## dapD (2,3,4,5-tetrahydropyridine-2,6-dicarboxylate N-succinyltransferase), Streptomyces coelicolor

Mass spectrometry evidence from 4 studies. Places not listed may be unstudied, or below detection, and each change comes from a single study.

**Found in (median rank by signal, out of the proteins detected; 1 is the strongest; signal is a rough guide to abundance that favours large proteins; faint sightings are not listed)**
  cultured cells — #200 of 1900 (4 studies, 66 to 560)

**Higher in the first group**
  strain 2H1I vs wild type — Streptomyces coelicolor colonies grown on SFM agar — 1.6x (n=3)
  strain 9H1A vs wild type — Streptomyces coelicolor colonies grown on SFM agar — 1.7x (n=3)

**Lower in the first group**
  65 h vs 33 h after inoculation (after vs before phosphate depletion) — mycelium of Streptomyces coelicolor M1152 from batch fermentations — 1.7x (n=3)